== Methanobrevibacter intestini extracellular vesicles compared with whole cells ==

This page compares proteins in extracellular vesicles of the human gut methanogen Methanobrevibacter intestini with its sonicated whole-cell lysate. Similar protein amounts were analysed from each preparation, so differences reflect relative enrichment in vesicles. Identifications rely partly on M. smithii and gut genome catalogue sequences.

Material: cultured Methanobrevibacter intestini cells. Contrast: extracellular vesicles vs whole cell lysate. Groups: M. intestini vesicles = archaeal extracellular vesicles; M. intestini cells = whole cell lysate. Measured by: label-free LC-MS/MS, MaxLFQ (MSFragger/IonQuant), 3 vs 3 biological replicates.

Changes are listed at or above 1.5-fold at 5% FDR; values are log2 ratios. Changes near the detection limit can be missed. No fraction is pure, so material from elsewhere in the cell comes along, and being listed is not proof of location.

Of 259 proteins compared, 101 were higher and 55 lower in “M. intestini vesicles” than in “M. intestini cells”.

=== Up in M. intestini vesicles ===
id	description	log2 ratio	consistent replicates	q
GUT_GENOME143271_00667	hypothetical protein	+7.0	3/3	2e-07
GUT_GENOME143267_01616	hypothetical protein	+5.6	3/3	8e-07
GUT_GENOME143272_01188	hypothetical protein	+5.3	3/3	9e-06
GUT_GENOME092952_01330	hypothetical protein	+5.1	3/3	8e-07
BK798_06540	Adhesin	+4.8	2/2	0.0002
GUT_GENOME043902_01504	hypothetical protein	+4.5	3/3	0.0001
BK798_08120	Bacterial Ig-like domain-containing protein	+4.2	2/2	4e-05
Msm_0885	Adhesin-like protein	+4.0	2/2	8e-05
BK798_03745	CoB--CoM heterodisulfide reductase iron-sulfur subunit A	+3.9	3/3	2e-05
priL	DNA primase large subunit PriL	+3.9	3/3	6e-05
BK798_05900	Transglutaminase	+3.8	3/3	3e-05
GUT_GENOME196730_00380	DNA primase small subunit PriS	+3.7	3/3	3e-05
BK798_05655	DUF106 domain-containing protein	+3.4	3/3	0.0002
BK798_06595	P-type Ca(2+) transporter	+3.4	2/2	5e-05
GUT_GENOME121298_00690	hypothetical protein	+3.3	3/3	6e-05
GUT_GENOME148248_01072	hypothetical protein	+3.2	2/2	0.0004
GUT_GENOME010455_00919	Dolichyl-phosphooligosaccharide-protein glycotransferase	+3.2	2/2	1e-05
METSMIALI_00288	Putative methanogenesis marker 16 metalloprotein	+2.9	3/3	6e-05
GUT_GENOME212521_00155	hypothetical protein	+2.7	3/3	0.0005
BK798_04950	Archaeal Lon protease	+2.6	2/2	4e-05
BK798_01210	Phosphate-binding protein	+2.6	2/2	0.0005
BK798_05620	LemA family protein	+2.5	2/2	0.0003
BK798_02290	SAF domain-containing protein	+2.3	2/2	0.0001
GUT_GENOME041778_00084	hypothetical protein	+2.2	2/2	0.0001
BK798_01095	Ferrous iron transport protein B	+2.2	2/2	0.0005
GUT_GENOME061699_00613	CoB--CoM heterodisulfide reductase subunit B	+2.1	3/3	0.0002
GUT_GENOME236870_01051	Tetrahydromethanopterin S-methyltransferase subunit E	+2.0	2/2	0.01
METSMIF1_03490	DNA helicase	+2.0	2/2	0.006
Msm_0939	Pyruvate carboxylase, subunit B, PycB	+2.0	3/3	0.0005
GUT_GENOME266824_00775	hypothetical protein	+2.0	2/2	0.0006
GUT_GENOME212521_01016	Chaperone protein DnaJ	+1.9	2/2	0.004
GUT_GENOME104260_00036	Ubiquinone/menaquinone biosynthesis C-methyltransferase UbiE	+1.9	2/2	0.0003
GUT_GENOME239592_00051	Methanol--corrinoid protein	+1.8	2/2	0.03
Msm_1117	Cobalamin biosynthesis protein N, CobN	+1.8	3/3	0.002
BK798_03060	Phosphodiesterase	+1.8	2/2	0.0005
GUT_GENOME163126_00668	Orotate phosphoribosyltransferase	+1.7	3/3	0.004
GUT_GENOME086463_01068	hypothetical protein	+1.7	2/2	0.002
BK798_08295	Acetolactate synthase small subunit	+1.6	2/2	0.001
BK798_06010	ABC transporter substrate-binding protein	+1.6	2/2	0.004
BK798_05255	RNA helicase	+1.6	2/2	8e-05
thiI	Probable tRNA sulfurtransferase	+1.6	3/3	0.0001
GUT_GENOME090920_00815	hypothetical protein	+1.4	2/2	0.001
GUT_GENOME071408_01121	Isopentenyl-diphosphate delta-isomerase	+1.3	2/2	0.02
BK798_07155	Methyl-viologen-reducing hydrogenase subunit delta	+1.3	3/3	0.002
rpl1	Large ribosomal subunit protein uL1	+1.2	3/3	0.002
BK798_05960	CoB--CoM heterodisulfide reductase subunit C	+1.2	3/3	0.01
GUT_GENOME052135_00855	hypothetical protein	+1.2	2/2	0.009
eif2b	Translation initiation factor 2 subunit beta	+1.2	3/3	0.005
GUT_GENOME103380_00048	hypothetical protein	+1.2	3/3	0.03
valS	Valine--tRNA ligase	+1.1	2/2	0.01
METSMIALI_01336	Tungsten formylmethanofuran dehydrogenase, subunit E, FwdE	+1.1	2/2	0.03
BK798_00005	Replication protein A	+1.0	3/3	0.03
GUT_GENOME160586_00551	Indolepyruvate oxidoreductase subunit IorA	+1.0	3/3	0.03
pyrB	Aspartate carbamoyltransferase catalytic subunit	+1.0	3/3	0.007
GUT_GENOME103408_00131	DNA-binding protein MutS2	+0.9	2/2	0.02
GUT_GENOME197537_00891	Translation initiation factor 2 subunit alpha	+0.9	3/3	0.04
atpD	A-type ATP synthase subunit D	+0.8	3/3	0.02
Msm_1302	DUF2264 domain-containing protein	+0.7	3/3	0.03
GUT_GENOME192598_01480	hypothetical protein	+0.7	2/2	0.05

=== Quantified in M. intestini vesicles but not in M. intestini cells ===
gene or accession	protein name	replicates detected
GUT_GENOME282407_01295	hypothetical protein	3/3
GUT_GENOME065782_00469	hypothetical protein	3/3
GUT_GENOME092952_01055	hypothetical protein	3/3
GUT_GENOME106535_00469	hypothetical protein	3/3
GUT_GENOME170711_00729	hypothetical protein	3/3
GUT_GENOME094853_00744	hypothetical protein	3/3
METSMIALI_01038	Polymorphic outer membrane protein repeat (3 repeats)	3/3
GUT_GENOME160484_00531	hypothetical protein	3/3
GUT_GENOME267102_00762	hypothetical protein	3/3
GUT_GENOME143185_00639	hypothetical protein	3/3
GUT_GENOME090367_00734	hypothetical protein	3/3
GUT_GENOME090306_01496	hypothetical protein	3/3
Msm_1305	Adhesin-like protein	3/3
Msm_1306	Adhesin-like protein	3/3
Msm_1585	Adhesin-like protein	3/3
GUT_GENOME257036_01241	hypothetical protein	3/3
Msm_1116	Adhesin-like protein	3/3
Msm_1590	Adhesin-like protein	3/3
GUT_GENOME093033_01078	hypothetical protein	3/3
Msm_0052	Adhesin-like protein	3/3
Msm_1114	Adhesin-like protein	3/3
GUT_GENOME103466_00566	hypothetical protein	3/3
METSMIF1_03422	Polymorphic outer membrane protein repeat (3 repeats)	3/3
GUT_GENOME267332_00917	hypothetical protein	3/3
GUT_GENOME174811_00714	hypothetical protein	3/3
METSMIF1_02801	Polymorphic outer membrane protein repeat (3 repeats)	3/3
GUT_GENOME051178_00489	hypothetical protein	3/3
METSMIF1_02804	Periplasmic copper-binding protein NosD beta helix domain-containing protein	3/3
GUT_GENOME066393_01516	hypothetical protein	3/3
GUT_GENOME089958_00494	hypothetical protein	3/3
GUT_GENOME143185_00679	hypothetical protein	3/3
GUT_GENOME160251_00541	hypothetical protein	3/3
GUT_GENOME092034_01330	hypothetical protein	3/3
GUT_GENOME170537_00586	hypothetical protein	3/3
GUT_GENOME132205_00473	hypothetical protein	3/3
METSMIF1_03421	Bacterial Ig-like domain-containing protein	3/3
BK798_04410	CRISPR system Cms endoribonuclease Csm3	3/3
Msm_0266	Adhesin-like protein	3/3
GUT_GENOME254381_00528	hypothetical protein	3/3
METSMIF1_02482	Bacterial Ig-like domain-containing protein	3/3
GUT_GENOME160484_01191	hypothetical protein	3/3
Msm_0281	Putative adhesin-like protein	3/3

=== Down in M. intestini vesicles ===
id	protein	log2 ratio	consistent replicates	q
cofH	5-amino-6-(D-ribitylamino)uracil--L-tyrosine 4-hydroxyphenyl transferase	-6.1	2/2	4e-06
BK798_00065	Rubrerythrin family protein	-4.9	2/2	6e-05
GUT_GENOME067904_01075	Methyl-coenzyme M reductase I subunit gamma	-4.2	3/3	6e-05
mcrA	Methyl-coenzyme M reductase subunit alpha	-4.2	3/3	4e-06
Msm_1016	Methyl-coenzyme M reductase subunit gamma	-4.1	3/3	3e-05
mcrB	Methyl-coenzyme M reductase subunit beta	-3.9	3/3	4e-05
mer	5,10-methylenetetrahydromethanopterin reductase	-3.6	3/3	6e-05
GUT_GENOME172482_00206	Elongation factor 1-alpha	-3.6	3/3	3e-05
rpl10	Large ribosomal subunit protein uL10	-2.8	2/2	0.0001
ftsZ	Cell division protein FtsZ	-2.7	2/2	0.0001
ftr	Formylmethanofuran--tetrahydromethanopterin formyltransferase	-2.7	3/3	0.0005
BK798_05385	acetate--CoA ligase (ADP-forming)	-2.6	2/2	0.0005
GUT_GENOME186805_01557	FO synthase subunit 2	-2.5	3/3	3e-05
hmd	5,10-methenyltetrahydromethanopterin hydrogenase	-2.5	3/3	6e-05
BN522_01668	formylmethanofuran dehydrogenase	-2.2	3/3	0.0005
BK798_03500	Peptidase M42	-2.2	2/2	0.0003
BK798_06105	Thermosome subunit	-2.2	3/3	0.0004
tuf	Elongation factor 1-alpha	-2.1	2/2	0.005
ilvC	Ketol-acid reductoisomerase (NADP(+))	-2.1	3/3	0.001
psmA	Proteasome subunit alpha	-2.1	3/3	0.0002
purA	Adenylosuccinate synthetase	-2.1	2/2	0.0005
aspS	Aspartate--tRNA(Asp/Asn) ligase	-1.9	2/2	0.004
dnaK	Chaperone protein DnaK	-1.9	3/3	0.002
GUT_GENOME048728_00962	hypothetical protein	-1.8	2/2	0.005
GUT_GENOME262640_00324	hypothetical protein	-1.8	2/2	0.0007
GUT_GENOME159990_00964	hypothetical protein	-1.8	3/3	0.0005
guaB	Inosine-5'-monophosphate dehydrogenase	-1.8	3/3	0.0005
BK798_00365	Formylmethanofuran dehydrogenase subunit A	-1.8	3/3	0.0004
BK798_07925	Adenylosuccinate lyase	-1.8	2/2	0.001
mtd	F420-dependent methylenetetrahydromethanopterin dehydrogenase	-1.7	3/3	0.002
BK798_01790	D-3-phosphoglycerate dehydrogenase	-1.7	3/3	0.0007
Msm_0888	Glutamate dehydrogenase	-1.7	2/2	0.001
BK798_00390	Glutamine synthetase	-1.7	3/3	0.0004
mreB	Cell shape-determining protein MreB	-1.6	2/2	0.01
Msm_1007	N5-methyl-tetrahydromethanopterin:coenzyme M methyltransferase, subunit H, MtrH	-1.6	3/3	0.0006
GUT_GENOME172482_00990	V-type proton ATPase subunit E	-1.6	3/3	0.0005
atwA	Methyl coenzyme M reductase system, component A2	-1.6	3/3	0.002
BK798_00070	MBL fold metallo-hydrolase	-1.6	3/3	0.0007
BK798_01195	5,10-methenyltetrahydromethanopterin hydrogenase cofactor biosynthesis protein HmdC	-1.5	2/2	0.003
pcn	DNA polymerase sliding clamp	-1.4	3/3	0.003
Msm_1561	Hydroxymethylglutaryl-CoA synthase	-1.4	3/3	0.003
fae-hps	Bifunctional enzyme Fae/Hps	-1.4	3/3	0.002
GUT_GENOME021825_00876	hypothetical protein	-1.3	3/3	0.005
Msm_0988	Phosphoenolpyruvate synthase	-1.2	2/2	0.03
tbp	TATA-box-binding protein	-1.1	3/3	0.006
glyA	Serine hydroxymethyltransferase	-1.1	3/3	0.02
BK798_04980	Acetyl-CoA acetyltransferase	-1.1	3/3	0.02
BK798_06655	DNA-directed RNA polymerase subunit beta	-1.1	2/2	0.04
fusA	Elongation factor 2	-1.1	3/3	0.01
Msm_1701	Digeranylgeranylglycerophospholipid reductase	-0.9	3/3	0.009
GUT_GENOME052135_00307	ATP-dependent helicase/deoxyribonuclease subunit B	-0.9	3/3	0.05
argD	Acetylornithine aminotransferase	-0.8	2/2	0.04
rps15	Small ribosomal subunit protein uS15	-0.8	3/3	0.03
BK798_07775	Coenzyme F420 hydrogenase subunit alpha	-0.8	3/3	0.03
BK798_07420	CBS domain-containing protein	-0.8	3/3	0.04

Adhesins, bacterial Ig-like domain proteins, a transglutaminase and many uncharacterised proteins are enriched in vesicles, several of them detected only there. Abundant cytoplasmic enzymes fall sharply, including CofH, rubrerythrin, methyl-coenzyme M reductase subunits and elongation factor 1-alpha. Both DNA primase subunits (PriL and PriS) also rank among the enriched proteins.